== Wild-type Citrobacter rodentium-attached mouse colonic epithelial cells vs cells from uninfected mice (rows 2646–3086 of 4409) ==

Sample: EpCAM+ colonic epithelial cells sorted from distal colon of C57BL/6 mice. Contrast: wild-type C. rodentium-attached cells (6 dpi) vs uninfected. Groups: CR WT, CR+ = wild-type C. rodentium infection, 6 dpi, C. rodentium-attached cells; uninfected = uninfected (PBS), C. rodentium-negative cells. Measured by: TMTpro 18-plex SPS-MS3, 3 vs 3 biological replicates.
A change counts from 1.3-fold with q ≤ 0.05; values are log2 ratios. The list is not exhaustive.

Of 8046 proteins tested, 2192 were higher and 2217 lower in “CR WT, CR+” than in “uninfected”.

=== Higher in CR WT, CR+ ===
  Atf7ip Activating transcription factor 7-interacting protein 1 | +0.8
  Sbno2 Protein strawberry notch homolog 2 | +0.8
  Nagpa N-acetylglucosamine-1-phosphodiester alpha-N-acetylglucosaminidase | +0.8
  Arrdc4 Arrestin domain-containing protein 4 | +0.8
  Tmem165 Putative divalent cation/proton antiporter TMEM165 | +0.8
  Tpst2 Protein-tyrosine sulfotransferase 2 | +0.8
  Gucy2c Guanylyl cyclase C | +0.8
  Mcm4 DNA replication licensing factor MCM4 | +0.8
  Lrp10 Low-density lipoprotein receptor-related protein 10 | +0.8
  Piezo1 Piezo-type mechanosensitive ion channel component 1 | +0.8
  Tmem41b Transmembrane protein 41B | +0.8
  Kntc1 Kinetochore-associated protein 1 | +0.8
  Ddx24 ATP-dependent RNA helicase DDX24 | +0.8
  Slc39a4 Zinc transporter ZIP4 | +0.8
  Ndfip1 NEDD4 family-interacting protein 1 | +0.8
  Slc12a8 Solute carrier family 12 member 8 | +0.8
  Imp3 U3 small nucleolar ribonucleoprotein protein IMP3 | +0.8
  Loxl2 Lysyl oxidase homolog 2 | +0.8
  Gpat3 Glycerol-3-phosphate acyltransferase 3 | +0.8
  Pmvk Phosphomevalonate kinase | +0.8
  Wdr75 WD repeat-containing protein 75 | +0.8
  Gtpbp4 GTP-binding protein 4 | +0.8
  Caap1 Caspase activity and apoptosis inhibitor 1 | +0.8
  Them6 Protein THEM6 | +0.8
  Pdcd11 Protein RRP5 homolog | +0.8
  Gpr108 Protein GPR108 | +0.8
  Entpd6 Ectonucleoside triphosphate diphosphohydrolase 6 | +0.8
  Pno1 RNA-binding protein PNO1 | +0.8
  Tc2n Tandem C2 domains nuclear protein | +0.8
  Muc13 Mucin-13 | +0.8
  Cwh43 PGAP2-interacting protein | +0.8
  Ndst1 Bifunctional heparan sulfate N-deacetylase/N-sulfotransferase 1 | +0.8
  Nle1 Notchless protein homolog 1 | +0.8
  Wfs1 Wolframin | +0.8
  Ddx18 ATP-dependent RNA helicase DDX18 | +0.8
  Rrp12 RRP12-like protein | +0.8
  Oas3 2'-5'-oligoadenylate synthase 3 | +0.8
  Ccpg1 Cell cycle progression protein 1 | +0.8
  Col3a1 Collagen alpha-1(III) chain | +0.8
  Txndc11 Thioredoxin domain-containing protein 11 | +0.8
  Utp6 U3 small nucleolar RNA-associated protein 6 homolog | +0.8
  B3gnt7 UDP-GlcNAc:betaGal beta-1,3-N-acetylglucosaminyltransferase 7 | +0.8
  Ftsj3 pre-rRNA 2'-O-ribose RNA methyltransferase FTSJ3 | +0.8
  Hsp90b1 Endoplasmin | +0.8
  Pinx1 PIN2/TERF1-interacting telomerase inhibitor 1 | +0.8
  Fam177a1 Protein FAM177A1 | +0.8
  Timm13 Mitochondrial import inner membrane translocase subunit Tim13 | +0.8
  Top2a DNA topoisomerase 2-alpha | +0.8
  Wdr74 WD repeat-containing protein 74 | +0.8
  Sumf2 Inactive C-alpha-formylglycine-generating enzyme 2 | +0.8
  Ldah Lipid droplet-associated hydrolase | +0.8
  Plekha6 Pleckstrin homology domain-containing family A member 6 | +0.8
  Rdh11 Retinol dehydrogenase 11 | +0.8
  Zfp91 E3 ubiquitin-protein ligase ZFP91 | +0.8
  Sil1 Nucleotide exchange factor SIL1 | +0.8
  Bmpr2 Bone morphogenetic protein receptor type-2 | +0.8
  Safb Scaffold attachment factor B1 | +0.8
  Wdr3 WD repeat-containing protein 3 | +0.8
  Fam98a Protein FAM98A | +0.8
  Fads2 Acyl-CoA 6-desaturase | +0.8
  Cers2 Ceramide synthase 2 | +0.8
  Rps18 Small ribosomal subunit protein uS13 | +0.8
  Spata6 Spermatogenesis-associated protein 6 | +0.8
  Syap1 Synapse-associated protein 1 | +0.8
  Bysl Bystin | +0.8
  Yipf1 Protein YIPF1 | +0.8
  Sipa1l2 Signal-induced proliferation-associated 1-like protein 2 | +0.8
  Kng1 Kininogen-1 | +0.8
  Sike1 Suppressor of IKBKE 1 | +0.8
  Cdc40 Pre-mRNA-processing factor 17 | +0.8
  Plg Plasminogen | +0.8
  Tprn Taperin | +0.8
  Man1a1 Mannosyl-oligosaccharide 1,2-alpha-mannosidase IA | +0.8
  Dnajc10 DnaJ homolog subfamily C member 10 | +0.8
  Bop1 Ribosome biogenesis protein BOP1 | +0.8
  Sipa1l1 Signal-induced proliferation-associated 1-like protein 1 | +0.7
  Wdr43 WD repeat-containing protein 43 | +0.7
  Epc2 Enhancer of polycomb homolog 2 | +0.7
  Fv1 Friend virus susceptibility protein 1 | +0.7
  Polr1d DNA-directed RNA polymerases I and III subunit RPAC2 | +0.7
  Sqstm1 Sequestosome-1 | +0.7
  Pbxip1 Pre-B-cell leukemia transcription factor-interacting protein 1 | +0.7
  Atrnl1 Attractin-like protein 1 | +0.7
  Srprb Signal recognition particle receptor subunit beta | +0.7
  Tmem134 Transmembrane protein 134 | +0.7
  Slco2a1 Solute carrier organic anion transporter family member 2A1 | +0.7
  Ddx52 Probable ATP-dependent RNA helicase DDX52 | +0.7
  Hspa5 Endoplasmic reticulum chaperone BiP | +0.7
  Hpx Hemopexin | +0.7
  Nat10 RNA cytidine acetyltransferase | +0.7
  Rrbp1 Ribosome-binding protein 1 | +0.7
  Aldh1l2 Mitochondrial 10-formyltetrahydrofolate dehydrogenase | +0.7
  Gpatch4 G patch domain-containing protein 4 | +0.7
  Wdr12 Ribosome biogenesis protein WDR12 | +0.7
  Ncoa5 Nuclear receptor coactivator 5 | +0.7
  Pex13 Peroxisomal membrane protein PEX13 | +0.7
  Ebag9 Receptor-binding cancer antigen expressed on SiSo cells | +0.7
  Utp18 U3 small nucleolar RNA-associated protein 18 homolog | +0.7
  Noc3l Nucleolar complex protein 3 homolog | +0.7
  Mst1r Macrophage-stimulating protein receptor | +0.7
  Naa40 N-alpha-acetyltransferase 40 | +0.7
  Slc44a4 Choline transporter-like protein 4 | +0.7
  Ppp4r3b Serine/threonine-protein phosphatase 4 regulatory subunit 3B | +0.7
  Myl9 Myosin regulatory light polypeptide 9 | +0.7
  Sec16a Protein transport protein Sec16A | +0.7
  Bicra BRD4-interacting chromatin-remodeling complex-associated protein | +0.7
  Get4 Golgi to ER traffic protein 4 homolog | +0.7
  Pex6 Peroxisomal ATPase PEX6 | +0.7
  Nox1 NADPH oxidase 1 | +0.7
  Sel1l Protein sel-1 homolog 1 | +0.7
  Rrp15 RRP15-like protein | +0.7
  Steap1 STEAP1 protein | +0.7
  Nol11 Nucleolar protein 11 | +0.7
  Gnl2 Nucleolar GTP-binding protein 2 | +0.7
  Pxmp4 Peroxisomal membrane protein 4 | +0.7
  Bcl3 B-cell lymphoma 3 protein homolog | +0.7
  Nip7 60S ribosome subunit biogenesis protein NIP7 homolog | +0.7
  Ca12 Carbonic anhydrase 12 | +0.7
  Ddx54 ATP-dependent RNA helicase DDX54 | +0.7
  Htra1 Serine protease HTRA1 | +0.7
  Sec11c Signal peptidase complex catalytic subunit SEC11C | +0.7
  Pes1 Pescadillo homolog | +0.7
  Bud13 BUD13 homolog | +0.7
  Mospd2 Motile sperm domain-containing protein 2 | +0.7
  Wtap Pre-mRNA-splicing regulator WTAP | +0.7
  Pag1 Phosphoprotein associated with glycosphingolipid-enriched microdomains 1 | +0.7
  Clmn Calmin | +0.7
  Mcm7 DNA replication licensing factor MCM7 | +0.7
  Scfd1 Sec1 family domain-containing protein 1 | +0.7
  Ext1 Exostosin-1 | +0.7
  Gsdmc4 Gasdermin-C4 | +0.7
  Clu Clusterin | +0.7
  Spire2 Protein spire homolog 2 | +0.7
  Prmt3 Protein arginine N-methyltransferase 3 | +0.7
  Slc41a1 Solute carrier family 41 member 1 | +0.7
  Tap2 Antigen peptide transporter 2 | +0.7
  St6galnac6 Alpha-N-acetylgalactosaminide alpha-2,6-sialyltransferase 6 | +0.7
  Pex10 Peroxisome biogenesis factor 10 | +0.7
  Ccdc134 Coiled-coil domain-containing protein 134 | +0.7
  Rbm28 RNA-binding protein 28 | +0.7
  Kif2c Kinesin-like protein KIF2C | +0.7
  Polr1c DNA-directed RNA polymerases I and III subunit RPAC1 | +0.7
  Nsun5 28S rRNA (cytosine-C(5))-methyltransferase | +0.7
  Phf14 PHD finger protein 14 | +0.7
  Matr3 Matrin-3 | +0.7
  Nectin4 Nectin-4 | +0.7
  Nr1h4 Bile acid receptor | +0.7
  Gng5 Guanine nucleotide-binding protein G(I)/G(S)/G(O) subunit gamma-5 | +0.7
  Ipo4 Importin-4 | +0.7
  Lig1 DNA ligase 1 | +0.7
  Junb Transcription factor JunB | +0.7
  Rangap1 Ran GTPase-activating protein 1 | +0.7
  Arl6ip1 ADP-ribosylation factor-like protein 6-interacting protein 1 | +0.7
  Mcm6 DNA replication licensing factor MCM6 | +0.7
  Slc7a7 Y+L amino acid transporter 1 | +0.7
  Atp2c2 Calcium-transporting ATPase type 2C member 2 | +0.7
  Ccdc86 Coiled-coil domain-containing protein 86 | +0.7
  Pla2g4f Cytosolic phospholipase A2 zeta | +0.7
  Nifk MKI67 FHA domain-interacting nucleolar phosphoprotein | +0.7
  Yipf3 Protein YIPF3 | +0.7
  Dnajc2 DnaJ homolog subfamily C member 2 | +0.7
  B3galt4 Beta-1,3-galactosyltransferase 4 | +0.7
  Fn1 Fibronectin | +0.7
  Svil Supervillin | +0.7
  Marcksl1 MARCKS-related protein | +0.7
  Snap29 Synaptosomal-associated protein 29 | +0.7
  Arhgap32 Rho GTPase-activating protein 32 | +0.7
  Hspa13 Heat shock 70 kDa protein 13 | +0.7
  Sec61b Protein transport protein Sec61 subunit beta | +0.7
  Q91Z58 Uncharacterized protein C6orf132 homolog | +0.7
  Utp14a U3 small nucleolar RNA-associated protein 14 homolog A | +0.7
  Fas Tumor necrosis factor receptor superfamily member 6 | +0.7
  Sft2d3 Vesicle transport protein SFT2C | +0.7
  Clcc1 Chloride channel CLIC-like protein 1 | +0.7
  Urah 5-hydroxyisourate hydrolase | +0.7
  Cdkal1 Threonylcarbamoyladenosine tRNA methylthiotransferase | +0.7
  Wdr46 WD repeat-containing protein 46 | +0.7
  Rrp9 U3 small nucleolar RNA-interacting protein 2 | +0.7
  Rspry1 RING finger and SPRY domain-containing protein 1 | +0.7
  Orai1 Calcium release-activated calcium channel protein 1 | +0.7
  Zwilch Protein zwilch homolog | +0.7
  Trafd1 TRAF-type zinc finger domain-containing protein 1 | +0.7
  Dnmt1 DNA (cytosine-5)-methyltransferase 1 | +0.7
  Nol6 Nucleolar protein 6 | +0.7
  Ssh2 Protein phosphatase Slingshot homolog 2 | +0.7
  Ano6 Anoctamin-6 | +0.7
  Tbp TATA-box-binding protein | +0.7
  Cux1 Homeobox protein cut-like 1 | +0.7
  Trex1 Three-prime repair exonuclease 1 | +0.7
  Sec61a2 Protein transport protein Sec61 subunit alpha isoform 2 | +0.7
  Bcl7b B-cell CLL/lymphoma 7 protein family member B | +0.7
  Vamp7 Vesicle-associated membrane protein 7 | +0.7
  Noc4l Nucleolar complex protein 4 homolog | +0.7
  Gpr39 G-protein coupled receptor 39 | +0.7
  Dnajc1 DnaJ homolog subfamily C member 1 | +0.7
  Cdcp1 CUB domain-containing protein 1 | +0.7
  Tmem30a Cell cycle control protein 50A | +0.7
  Sema3b Semaphorin-3B | +0.7
  Nop2 28S rRNA (cytosine-C(5))-methyltransferase | +0.7
  Ktn1 Kinectin | +0.7
  Sec63 Translocation protein SEC63 homolog | +0.7
  Nsun4 5-cytosine rRNA methyltransferase NSUN4 | +0.7
  Smarcc1 SWI/SNF complex subunit SMARCC1 | +0.7
  Cd74 H-2 class II histocompatibility antigen gamma chain | +0.7
  Lrrk2 Leucine-rich repeat serine/threonine-protein kinase 2 | +0.7
  B3galt6 Beta-1,3-galactosyltransferase 6 | +0.7
  Mphosph10 U3 small nucleolar ribonucleoprotein protein MPP10 | +0.7
  Ythdf2 YTH domain-containing family protein 2 | +0.7
  Dnajc3 DnaJ homolog subfamily C member 3 | +0.7
  Ebna1bp2 Probable rRNA-processing protein EBP2 | +0.7
  Nsa2 Ribosome biogenesis protein NSA2 homolog | +0.7
  Arhgef7 Rho guanine nucleotide exchange factor 7 | +0.7
  Virma Protein virilizer homolog | +0.7
  Scmh1 Polycomb protein SCMH1 | +0.7
  Bahd1 Bromo adjacent homology domain-containing 1 protein | +0.7
  Itgav Integrin alpha-V | +0.7
  Tbl3 Transducin beta-like protein 3 | +0.7
  Alyref THO complex subunit 4 | +0.7
  Slc30a4 Probable proton-coupled zinc antiporter SLC30A4 | +0.7
  Pphln1 Periphilin-1 | +0.7
  Resf1 Retroelement silencing factor 1 | +0.7

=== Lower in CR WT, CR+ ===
  Tchp Trichoplein keratin filament-binding protein | -0.7
  Otulin Ubiquitin thioesterase otulin | -0.7
  Calml4 Calmodulin-like protein 4 | -0.7
  Synj1 Synaptojanin-1 | -0.7
  Rgs3 Regulator of G-protein signaling 3 | -0.7
  Mmut Methylmalonyl-CoA mutase, mitochondrial | -0.7
  Oxnad1 Oxidoreductase NAD-binding domain-containing protein 1 | -0.7
  Vdac1 Non-selective voltage-gated ion channel VDAC1 | -0.7
  Mif Macrophage migration inhibitory factor | -0.7
  Ncoa3 Nuclear receptor coactivator 3 | -0.7
  Tle3 Transducin-like enhancer protein 3 | -0.7
  Tmco4 Transmembrane and coiled-coil domain-containing protein 4 | -0.7
  Ndufb7 NADH dehydrogenase [ubiquinone] 1 beta subcomplex subunit 7 | -0.7
  Ehd1 EH domain-containing protein 1 | -0.7
  Hif1an Hypoxia-inducible factor 1-alpha inhibitor | -0.7
  Cyp2d10 Cytochrome P450 2D10 | -0.7
  Lrrc40 Leucine-rich repeat-containing protein 40 | -0.7
  Slc27a1 Long-chain fatty acid transport protein 1 | -0.7
  Sp3 Transcription factor Sp3 | -0.7
  Snx5 Sorting nexin-5 | -0.7
  Golga3 Golgin subfamily A member 3 | -0.7
  Myh14 Myosin-14 | -0.7
  Ndufs7 NADH dehydrogenase [ubiquinone] iron-sulfur protein 7, mitochondrial | -0.7
  Vta1 Vacuolar protein sorting-associated protein VTA1 homolog | -0.7
  Arhgef3 Rho guanine nucleotide exchange factor 3 | -0.7
  Ndufa9 NADH dehydrogenase [ubiquinone] 1 alpha subcomplex subunit 9, mitochondrial | -0.7
  Sorbs1 Sorbin and SH3 domain-containing protein 1 | -0.7
  Dhrs1 Dehydrogenase/reductase SDR family member 1 | -0.7
  Hnrnpdl Heterogeneous nuclear ribonucleoprotein D-like | -0.7
  Grtp1 Growth hormone-regulated TBC protein 1 | -0.7
  Pdcd6ip Programmed cell death 6-interacting protein | -0.7
  Ndufs3 NADH dehydrogenase [ubiquinone] iron-sulfur protein 3, mitochondrial | -0.7
  Hnrnpll Heterogeneous nuclear ribonucleoprotein L-like | -0.7
  Rwdd1 RWD domain-containing protein 1 | -0.7
  Pcmt1 Protein-L-isoaspartate(D-aspartate) O-methyltransferase | -0.7
  Tgfbrap1 Transforming growth factor-beta receptor-associated protein 1 | -0.7
  Nek7 Serine/threonine-protein kinase Nek7 | -0.7
  Mvk Mevalonate kinase | -0.7
  Cmpk2 UMP-CMP kinase 2, mitochondrial | -0.7
  Miga2 Mitoguardin 2 | -0.7
  Sdhc Succinate dehydrogenase cytochrome b560 subunit, mitochondrial | -0.7
  Dync1li1 Cytoplasmic dynein 1 light intermediate chain 1 | -0.7
  Mios GATOR2 complex protein MIOS | -0.7
  Mboat1 Membrane-bound glycerophospholipid O-acyltransferase 1 | -0.7
  Pde5a cGMP-specific 3',5'-cyclic phosphodiesterase | -0.7
  Ciapin1 Anamorsin | -0.7
  Q8BN57 Protein C3orf33 homolog | -0.7
  Hao2 2-Hydroxyacid oxidase 2 | -0.7
  Rchy1 RING finger and CHY zinc finger domain-containing protein 1 | -0.7
  Hsdl1 Inactive hydroxysteroid dehydrogenase-like protein 1 | -0.7
  Tmem14c Transmembrane protein 14C | -0.7
  Mertk Tyrosine-protein kinase Mer | -0.7
  Vps8 Vacuolar protein sorting-associated protein 8 homolog | -0.7
  Qtrt1 Queuine tRNA-ribosyltransferase catalytic subunit 1 | -0.7
  Ndufs5 NADH dehydrogenase [ubiquinone] iron-sulfur protein 5 | -0.7
  Cdhr2 Cadherin-related family member 2 | -0.7
  Zranb2 Zinc finger Ran-binding domain-containing protein 2 | -0.7
  Ndufb6 NADH dehydrogenase [ubiquinone] 1 beta subcomplex subunit 6 | -0.7
  Aifm1 Apoptosis-inducing factor 1, mitochondrial | -0.7
  Nubp1 Cytosolic Fe-S cluster assembly factor NUBP1 | -0.7
  Arl2 ADP-ribosylation factor-like protein 2 | -0.7
  Anxa6 Annexin A6 | -0.7
  Bcl2l13 Bcl-2-like protein 13 | -0.7
  Pcif1 mRNA (2'-O-methyladenosine-N(6)-)-methyltransferase | -0.7
  Blvra Biliverdin reductase A | -0.7
  Bin1 Myc box-dependent-interacting protein 1 | -0.7
  Ndufs1 NADH-ubiquinone oxidoreductase 75 kDa subunit, mitochondrial | -0.7
  Sepsecs O-phosphoseryl-tRNA(Sec) selenium transferase | -0.7
  Stk4 Serine/threonine-protein kinase 4 | -0.7
  Phkg2 Phosphorylase b kinase gamma catalytic chain, liver/testis isoform | -0.7
  Mpv17 Mitochondrial inner membrane protein Mpv17 | -0.7
  Sun1 SUN domain-containing protein 1 | -0.7
  Rassf6 Ras association domain-containing protein 6 | -0.7
  Anxa13 Annexin A13 | -0.7
  Tlk1 Serine/threonine-protein kinase tousled-like 1 | -0.7
  Rheb GTP-binding protein Rheb | -0.7
  Akap9 A-kinase anchor protein 9 | -0.7
  Dnaaf5 Dynein axonemal assembly factor 5 | -0.7
  Lsm14b Protein LSM14 homolog B | -0.7
  Fbxl4 F-box/LRR-repeat protein 4 | -0.7
  Cenpv Centromere protein V | -0.7
  Idua Alpha-L-iduronidase | -0.7
  Trim14 Tripartite motif-containing protein 14 | -0.7
  Rab20 Ras-related protein Rab-20 | -0.7
  Acat1 Acetyl-CoA acetyltransferase, mitochondrial | -0.7
  Iba57 Iron-sulfur cluster assembly factor IBA57, mitochondrial | -0.7
  Bin3 Bridging integrator 3 | -0.7
  Sh3bgrl Adapter Sh3bgrl | -0.7
  Ilk Scaffold protein ILK | -0.7
  Vps52 Vacuolar protein sorting-associated protein 52 homolog | -0.7
  Cog4 Conserved oligomeric Golgi complex subunit 4 | -0.7
  Ralgapa1 Ral GTPase-activating protein subunit alpha-1 | -0.7
  Ttll12 Tubulin--tyrosine ligase-like protein 12 | -0.7
  Srsf4 Serine/arginine-rich splicing factor 4 | -0.7
  Ube2n Ubiquitin-conjugating enzyme E2 N | -0.7
  Ptgr3 Prostaglandin reductase-3 | -0.7
  Tbc1d10a TBC1 domain family member 10A | -0.7
  Ift140 Intraflagellar transport protein 140 homolog | -0.7
  Calm2 Calmodulin-2 | -0.6
  Gas2l1 GAS2-like protein 1 | -0.6
  Commd4 COMM domain-containing protein 4 | -0.6
  Mtmr12 Myotubularin-related protein 12 | -0.6
  Aldh3b1 Aldehyde dehydrogenase family 3 member B1 | -0.6
  Dennd2b DENN domain-containing protein 2B | -0.6
  Ddi2 Protein DDI1 homolog 2 | -0.6
  Hnrnpa3 Heterogeneous nuclear ribonucleoprotein A3 | -0.6
  Oxsm 3-oxoacyl-[acyl-carrier-protein] synthase, mitochondrial | -0.6
  Klhdc7a Kelch domain-containing protein 7A | -0.6
  Ptrhd1 Putative peptidyl-tRNA hydrolase PTRHD1 | -0.6
  Prdx3 Thioredoxin-dependent peroxide reductase, mitochondrial | -0.6
  Letm1 Mitochondrial proton/calcium exchanger protein | -0.6
  Repin1 DNA-binding protein REPIN1 | -0.6
  Mptx1 Mucosal pentraxin | -0.6
  Lias Lipoyl synthase, mitochondrial | -0.6
  Acot11 Acyl-coenzyme A thioesterase 11 | -0.6
  Mtx2 Metaxin-2 | -0.6
  Gcc1 GRIP and coiled-coil domain-containing protein 1 | -0.6
  Prkaca cAMP-dependent protein kinase catalytic subunit alpha | -0.6
  Crocc Rootletin | -0.6
  Adck1 AarF domain-containing protein kinase 1 | -0.6
  Zfp37 Zinc finger protein 37 | -0.6
  Idh2 Isocitrate dehydrogenase [NADP], mitochondrial | -0.6
  Ogdh 2-oxoglutarate dehydrogenase complex component E1 | -0.6
  Slc7a8 Large neutral amino acids transporter small subunit 2 | -0.6
  Casp8 Caspase-8 | -0.6
  Mark3 MAP/microtubule affinity-regulating kinase 3 | -0.6
  Ubxn6 UBX domain-containing protein 6 | -0.6
  Cap1 Adenylyl cyclase-associated protein 1 | -0.6
  Plpp3 Phospholipid phosphatase 3 | -0.6
  Ssx2ip Afadin- and alpha-actinin-binding protein | -0.6
  Glud1 Glutamate dehydrogenase 1, mitochondrial | -0.6
  Kif3b Kinesin-like protein KIF3B | -0.6
  Cmas N-acylneuraminate cytidylyltransferase | -0.6
  Arfgef2 Brefeldin A-inhibited guanine nucleotide-exchange protein 2 | -0.6
  Kdsr 3-ketodihydrosphingosine reductase | -0.6
  Pard6b Partitioning defective 6 homolog beta | -0.6
  Arih1 E3 ubiquitin-protein ligase ARIH1 | -0.6
  Mms19 MMS19 nucleotide excision repair protein homolog | -0.6
  Prpsap1 Phosphoribosyl pyrophosphate synthase-associated protein 1 | -0.6
  Ccdc43 Coiled-coil domain-containing protein 43 | -0.6
  Tprg1l Tumor protein p63-regulated gene 1-like protein | -0.6
  Khnyn Protein KHNYN | -0.6
  Qtrt2 Queuine tRNA-ribosyltransferase accessory subunit 2 | -0.6
  Usp15 Ubiquitin carboxyl-terminal hydrolase 15 | -0.6
  C2cd2 C2 domain-containing protein 2 | -0.6
  Llgl2 LLGL scribble cell polarity complex component 2 | -0.6
  Dcaf11 DDB1- and CUL4-associated factor 11 | -0.6
  Cenpn Centromere protein N | -0.6
  Rplp1 Large ribosomal subunit protein P1 | -0.6
  Atxn3 Ataxin-3 | -0.6
  Ciao2a Cytosolic iron-sulfur assembly component 2A | -0.6
  Ptpra Receptor-type tyrosine-protein phosphatase alpha | -0.6
  Rab23 Ras-related protein Rab-23 | -0.6
  Osbpl5 Oxysterol-binding protein-related protein 5 | -0.6
  Tsc2 Tuberin | -0.6
  Nadk NAD kinase | -0.6
  Ndel1 Nuclear distribution protein nudE-like 1 | -0.6
  Apool MICOS complex subunit Mic27 | -0.6
  D2hgdh D-2-hydroxyglutarate dehydrogenase, mitochondrial | -0.6
  Pde4d 3',5'-cyclic-AMP phosphodiesterase 4D | -0.6
  Sgta Small glutamine-rich tetratricopeptide repeat-containing protein alpha | -0.6
  Cela1 Chymotrypsin-like elastase family member 1 | -0.6
  Pacs2 Phosphofurin acidic cluster sorting protein 2 | -0.6
  Gtpbp1 GTP-binding protein 1 | -0.6
  Mpc2 Mitochondrial pyruvate carrier 2 | -0.6
  Isca1 Iron-sulfur cluster assembly 1 homolog, mitochondrial | -0.6
  Ophn1 Oligophrenin-1 | -0.6
  Cog5 Conserved oligomeric Golgi complex subunit 5 | -0.6
  Rell1 RELT-like protein 1 | -0.6
  Ulk3 Serine/threonine-protein kinase ULK3 | -0.6
  Vcl Vinculin | -0.6
  Ubac1 Ubiquitin-associated domain-containing protein 1 | -0.6
  Mical1 [F-actin]-monooxygenase MICAL1 | -0.6
  Prr14 Proline-rich protein 14 | -0.6
  Ddx39b Spliceosome RNA helicase Ddx39b | -0.6
  Anks4b Ankyrin repeat and SAM domain-containing protein 4B | -0.6
  Asap2 Arf-GAP with SH3 domain, ANK repeat and PH domain-containing protein 2 | -0.6
  Rnf41 E3 ubiquitin-protein ligase NRDP1 | -0.6
  Ndufa2 NADH dehydrogenase [ubiquinone] 1 alpha subcomplex subunit 2 | -0.6
  Pex5 Peroxisomal targeting signal 1 receptor | -0.6
  Ndufa3 NADH dehydrogenase [ubiquinone] 1 alpha subcomplex subunit 3 | -0.6
  Smap1 Stromal membrane-associated protein 1 | -0.6
  Atp5pb ATP synthase peripheral stalk subunit b, mitochondrial | -0.6
  Cox7c Cytochrome c oxidase subunit 7C, mitochondrial | -0.6
  Ybx1 Y-box-binding protein 1 | -0.6
  Rnf31 E3 ubiquitin-protein ligase RNF31 | -0.6
  Map4k3 Mitogen-activated protein kinase kinase kinase kinase 3 | -0.6
  Tmsb10 Thymosin beta-10 | -0.6
  Cox6a1 Cytochrome c oxidase subunit 6A1, mitochondrial | -0.6
  Ndufv1 NADH dehydrogenase [ubiquinone] flavoprotein 1, mitochondrial | -0.6
  Nanp N-acylneuraminate-9-phosphatase | -0.6
  Ugt1a6 UDP-glucuronosyltransferase 1A6 | -0.6
  Zng1 Zinc-regulated GTPase metalloprotein activator 1 | -0.6
  Cox5b Cytochrome c oxidase subunit 5B, mitochondrial | -0.6
  Dapk3 Death-associated protein kinase 3 | -0.6
  Acbd3 Golgi resident protein GCP60 | -0.6
  Slc25a15 Mitochondrial ornithine transporter 1 | -0.6
  Tbcb Tubulin-folding cofactor B | -0.6
  Spg7 Mitochondrial inner membrane m-AAA protease component paraplegin | -0.6
  Dglucy D-glutamate cyclase, mitochondrial | -0.6
  Nr1i2 Nuclear receptor subfamily 1 group I member 2 | -0.6
  St13 Hsc70-interacting protein | -0.6
  Upf1 Regulator of nonsense transcripts 1 | -0.6
  Cog8 Conserved oligomeric Golgi complex subunit 8 | -0.6
  Retsat All-trans-retinol 13,14-reductase | -0.6
  Pef1 Peflin | -0.6
  Rps6ka5 Ribosomal protein S6 kinase alpha-5 | -0.6
  Cox6b1 Cytochrome c oxidase subunit 6B1 | -0.6
  Comt Catechol O-methyltransferase | -0.6
  Fnbp1 Formin-binding protein 1 | -0.6
  Atp1b1 Sodium/potassium-transporting ATPase subunit beta-1 | -0.6
  Gsk3a Glycogen synthase kinase-3 alpha | -0.6
  Gyg1 Glycogenin-1 | -0.6
  Ptpre Receptor-type tyrosine-protein phosphatase epsilon | -0.6
  Casc3 Protein CASC3 | -0.6
  Fbxo4 F-box only protein 4 | -0.6
  Vps53 Vacuolar protein sorting-associated protein 53 homolog | -0.6
  Wdr7 WD repeat-containing protein 7 | -0.6
  Plpbp Pyridoxal phosphate homeostasis protein | -0.6
  Mob3b MOB kinase activator 3B | -0.6